**Plasmodium falciparum Eukaryotic translation initiation factor 2 subunit beta (PF3D7_1010600) [Q8IJT9]**

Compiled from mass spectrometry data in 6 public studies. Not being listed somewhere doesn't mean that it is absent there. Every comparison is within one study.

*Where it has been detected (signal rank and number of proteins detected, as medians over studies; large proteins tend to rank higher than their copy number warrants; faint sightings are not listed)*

* cultured cells	#420 of 3800 (2 studies, 310 to 520)
* gametocytes	#450 of 4300 (1 study)
* asexual blood stage (Plasmodium falciparum with Homo sapiens)	#620 of 5900 (1 study)
* cultured cells (Plasmodium falciparum with Homo sapiens)	#480 of 2500 (1 study)
* stage V gametocytes	#740 of 2300 (1 study)

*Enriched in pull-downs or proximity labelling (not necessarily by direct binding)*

* PfSAMS-GFP-BirA pull-down vs wild-type NF54 control pull-down — streptavidin pull-downs from schizont-stage Plasmodium falciparum NF54 parasites cultured in human erythrocytes — 2.5-fold (n=3)